**Proteins captured by the wild-type versus reverse-CORE immunoglobulin Emu enhancer from mouse 38B9 pre-B cell nuclear extract**

The intronic Emu enhancer of the mouse immunoglobulin heavy-chain locus drives rearrangement and expression of the mu heavy-chain allele. It consists of a CORE region dense in transcription factor binding sites, flanked by two matrix attachment regions. Biotinylated DNA carrying the wild-type enhancer was compared with a control in which only the CORE sequence was reversed. The reversal keeps GC content and the flanking regions but virtually destroys the sequence-specific binding sites, while repetitive sequences remain intact. Both baits were incubated with SILAC-labelled nuclear extract from 38B9 pre-B lymphoma cells, with a label swap between the two sides.

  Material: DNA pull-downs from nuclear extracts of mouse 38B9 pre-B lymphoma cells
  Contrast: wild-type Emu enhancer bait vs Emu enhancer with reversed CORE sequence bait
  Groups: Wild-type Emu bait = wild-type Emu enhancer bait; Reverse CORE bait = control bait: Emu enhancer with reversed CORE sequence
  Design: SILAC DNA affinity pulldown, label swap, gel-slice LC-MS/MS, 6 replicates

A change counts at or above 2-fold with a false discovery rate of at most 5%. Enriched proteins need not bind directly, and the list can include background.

Of 1982 proteins tested, 33 were enriched.

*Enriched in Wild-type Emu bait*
Symbol	Accession	Description	Factor
Usf1	Q61069	Upstream stimulatory factor 1	7.3x
Usf2	Q64705	Upstream stimulatory factor 2	6.7x
Tcf3	P15806	Transcription factor E2-alpha	6.4x
Tfap4	Q9JIZ5	Activator protein 4	5.7x
Irf8	P23611	Interferon regulatory factor 8	5.6x
Fli1	P26323	Friend leukemia integration 1 transcription factor	5.2x
Tcf4	Q60722	Transcription factor 4	4.9x
Yy1	Q00899	Transcriptional repressor protein YY1	4.6x
Irf2	P23906	Interferon regulatory factor 2	4.5x
Irf2bpl	Q8K3X4	Probable E3 ubiquitin-protein ligase IRF2BPL	4.3x
Thap11	Q9JJD0	THAP domain-containing protein 11	4.3x
Erg	P81270	Transcriptional regulator ERG	4x
Irf2bp2	E9Q1P8	Interferon regulatory factor 2-binding protein 2	3.7x
Zeb1	Q64318	Zinc finger E-box-binding homeobox 1	3.6x
Bhlha15	Q9QYC3	Class A basic helix-loop-helix protein 15	3.6x
Elf4	Q9Z2U4	ETS-related transcription factor Elf-4	3.3x
Elf2	Q9JHC9	ETS-related transcription factor Elf-2	3.1x
Nfkb1	P25799	Nuclear factor NF-kappa-B p105 subunit	3x
Cbfa2t2	O70374	Protein CBFA2T2	2.8x
Chd8	Q09XV5	Chromodomain-helicase-DNA-binding protein 8	2.6x
Elf1	Q60775	ETS-related transcription factor Elf-1	2.6x
Phf20	Q8BLG0	PHD finger protein 20	2.5x
Kansl3	A2RSY1	KAT8 regulatory NSL complex subunit 3	2.4x
Msl2	Q69ZF8	E3 ubiquitin-protein ligase MSL2	2.4x
Chd8	F6W5S9		2.3x
Kansl1	Q80TG1	KAT8 regulatory NSL complex subunit 1	2.3x
Paxip1	Q6NZQ4	PAX-interacting protein 1	2.2x
Zbtb33	Q8BN78	Transcriptional regulator Kaiso	2.1x
Kansl2	Q8BQR4	KAT8 regulatory NSL complex subunit 2	2.1x
Asxl1	P59598	Polycomb group protein ASXL1	2.1x
Thap1	Q8CHW1	THAP domain-containing protein 1	2.1x
Zhx2	Q8C0C0	Zinc fingers and homeoboxes protein 2	2.1x
Msl1	Q6PDM1	Male-specific lethal 1 homolog	2x

The proteins most enriched on the wild-type enhancer are sequence-specific factors matching known Emu motifs. These include E-box binders (USF1, USF2, E2A/TCF3, TCF4, AP-4, ZEB1), ETS factors (FLI1, ERG, ELF1, ELF2, ELF4), IRF2 and IRF8, and YY1. Subunits of the NSL complex (KANSL1, KANSL2, KANSL3) and the MSL complex (MSL1, MSL2) are also enriched, consistent with their recruitment via YY1. This is binding to naked DNA in a crude nuclear extract, so it shows which factors can bind the enhancer in vitro, not occupancy on chromatin in cells.